Title: PP_2052 – Bifunctional enzyme: sugar-phosphatase/mannitol-1-phosphate 5-dehydrogenase in Pseudomonas putida [Q88L83]

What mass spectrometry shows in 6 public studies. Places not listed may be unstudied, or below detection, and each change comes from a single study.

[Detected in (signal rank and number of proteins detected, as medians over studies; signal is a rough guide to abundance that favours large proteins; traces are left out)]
- cultured cells	#770 of 1900 (6 studies, 130 to 1100)

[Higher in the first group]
- engineered Pseudomonas putida KT2440 strain grown in M9 minimal medium | L-malate added to D-alanine vs D-alanine alone | 3.3× (n=3)
- engineered Pseudomonas putida KT2440 strain grown in M9 minimal medium | p-coumarate added to D-alanine and L-malate vs D-alanine and L-malate alone | 10× (n=3)
- Pseudomonas putida KT2440 wild-type strain cultures | glucose with acetate vs glucose alone | 4.3× (n=3)
- Pseudomonas putida KT2440 cultures | CRISPRi of PP_0226, PP_2339, PP_3365 vs control strain | 5.6× (n=3)

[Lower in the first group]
- engineered Pseudomonas putida KT2440 strain 2162 cells | fleQ deletion vs parent strain | 16× (n=4)
- engineered Pseudomonas putida KT2440 strain 2162 cells | gacA deletion vs parent strain | quantified only in parent 2162 (n=4)
- Pseudomonas putida KT2440 engineered strain 2595 | 24 h vs 8 h in deepwell plates | 34× (n=3)
- Pseudomonas putida KT2440 engineered strain 2595 | 48 h vs 8 h in deepwell plates | 27× (n=3)
- Pseudomonas putida KT2440 engineered strain 2595 | 24 h vs 8 h in tubes | 9.3× (n=3)
- Pseudomonas putida KT2440 engineered strain 2595 | 48 h vs 8 h in tubes | 36× (n=3)
- Pseudomonas putida KT2440 CRISPRi strains engineered for isoprenol production | CRISPRi PP_0368+PP_0437 vs control strain | 4.5× (n=3)
- Pseudomonas putida KT2440 CRISPRi strains engineered for isoprenol production | CRISPRi PP_0368+PP_0751+PP_0812+PP_0815 vs control strain | 2.5× (n=3)
- Pseudomonas putida KT2440 CRISPRi strains engineered for isoprenol production | CRISPRi PP_0368+PP_0751+PP_0812 vs control strain | 3.9× (n=3)
- Pseudomonas putida KT2440 CRISPRi strains engineered for isoprenol production | CRISPRi PP_0368+PP_0751+PP_0813 vs control strain | 3× (n=3); this study has 15 more such comparisons
- genome-reduced Pseudomonas putida KT2440 SEM1.4 cells grown on acetate minimal medium | acetate-evolved clone vs parental strain, both grown in 100 mM acetate | 1.5× (n=4)
- genome-reduced Pseudomonas putida KT2440 SEM1.4 cells grown on acetate minimal medium | gacA E197K and fabB L77P double mutant vs parental strain, both grown in 100 mM acetate | 2.3× (n=4)